== CHLRE_06g250902v5, methionine synthase, Chlamydomonas reinhardtii ==

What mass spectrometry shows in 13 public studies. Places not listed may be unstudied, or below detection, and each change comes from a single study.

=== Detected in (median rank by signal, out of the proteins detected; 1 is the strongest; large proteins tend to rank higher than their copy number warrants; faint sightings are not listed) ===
• cultured cells: #580 of 2600 (11 studies, middle half 410 to 890)

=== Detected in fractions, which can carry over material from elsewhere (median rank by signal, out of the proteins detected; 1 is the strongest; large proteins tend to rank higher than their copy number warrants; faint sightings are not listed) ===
• cultured cells, membranes: #300 of 1800 (1 study)
• cultured cells, thylakoid membranes: #280 of 1300 (1 study)

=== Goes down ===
• Chlamydomonas reinhardtii CC-4349 cells grown photoautotrophically | very low CO2 (24 h) vs high CO2, in wild type | 1.8x (n=6)
• Chlamydomonas reinhardtii CC-4349 cells grown photoautotrophically | CP12 deletion vs wild type, at high CO2 | 4.8x (n=6)